**Rattus norvegicus Nrp1 (Neuropilin-1)**

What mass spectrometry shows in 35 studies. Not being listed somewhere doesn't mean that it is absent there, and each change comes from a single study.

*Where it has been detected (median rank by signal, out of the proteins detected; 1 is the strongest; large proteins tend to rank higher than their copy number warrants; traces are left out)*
biotube graft  no. 410 of 1600 (1 study)
cardiomyocyte-neuron co-culture  no. 1200 of 2500 (1 study)
urine  no. 1100 of 1900 (1 study)
left ventricle  no. 1900 of 5400 (1 study)
bone marrow mesenchymal stromal cells  no. 2200 of 7300 (1 study)
heart  no. 1700 of 4400 (6 studies, 1300 to 2600)
right ventricle  no. 2000 of 5300 (1 study)
left atrium  no. 2100 of 5600 (1 study)
heart ventricle  no. 1300 of 2100 (1 study)
right atrium  no. 2200 of 5700 (1 study)
glomerulus  no. 2300 of 6200 (1 study)
heart left ventricle  no. 1700 of 3400 (3 studies, 1700 to 2100)
primitive heart tube  no. 2600 of 7100 (1 study)
NR8383 cells  no. 2600 of 6000 (1 study)
lung  no. 2900 of 7600 (2 studies, 2800 to 3000)
cardiomyocytes  no. 2300 of 4700 (2 studies, 1700 to 3000)
hippocampus  no. 2500 of 4800 (3 studies, 1900 to 2900)
lateral septum  no. 2300 of 3800 (1 study)
atrial cardiomyocytes  no. 2500 of 4400 (1 study)
cultured neuronal cells  no. 3000 of 6300 (1 study)
cortical neurons  no. 2600 of 4700 (1 study)
heart primordium  no. 3900 of 7200 (1 study)
cerebellar white matter  no. 3400 of 4900 (1 study)
INS-1E cells  no. 5100 of 10000 (1 study)
kidney  no. 4500 of 7600 (2 studies, 3600 to 5300)
frontal cortex  no. 4400 of 6700 (1 study)
neurointermediate lobe of pituitary  no. 4900 of 7400 (2 studies, 4700 to 5200)

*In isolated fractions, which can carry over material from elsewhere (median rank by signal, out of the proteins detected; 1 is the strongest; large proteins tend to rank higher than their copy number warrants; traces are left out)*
cultured neuronal cells, culture medium  no. 660 of 2900 (1 study)

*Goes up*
iE-DAP (24 h) vs untreated — rat alveolar macrophage NR8383 cells — 1.6x (n=4)

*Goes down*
angiotumoroid (tumor cells plus microvascular fragments) vs microvascular fragment spheroid — angiotumoroids of primary rat breast tumor cells co-cultured with adipose-derived microvascular fragments in low-attachment culture vs spheroids of rat adipose-derived microvascular fragments grown in low-attachment culture — quantified only in MVF spheroid (n=4)

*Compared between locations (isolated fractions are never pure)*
tubules vs glomeruli, after ex vivo perifusion — Rattus norvegicus — 12x lower (n=3)